GPD1 (Glycerol-3-phosphate dehydrogenase), Candida albicans [Q59XU9]

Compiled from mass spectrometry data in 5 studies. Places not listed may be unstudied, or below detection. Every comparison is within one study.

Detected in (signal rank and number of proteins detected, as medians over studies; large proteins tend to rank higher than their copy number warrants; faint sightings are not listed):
- cultured cells	rank 880 of 3600 (3 studies, 360 to 1200)
- bone marrow-derived macrophages (Mus musculus with Candida albicans)	rank 2900 of 9300 (1 study)

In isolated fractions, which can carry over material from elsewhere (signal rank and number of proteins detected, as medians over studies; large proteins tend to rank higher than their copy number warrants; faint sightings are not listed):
- cultured cells, mitochondria	rank 380 of 2000 (1 study)

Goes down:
- Candida albicans SC5314 cells; Spider medium vs YNB minimal medium: 2.2× (n=4)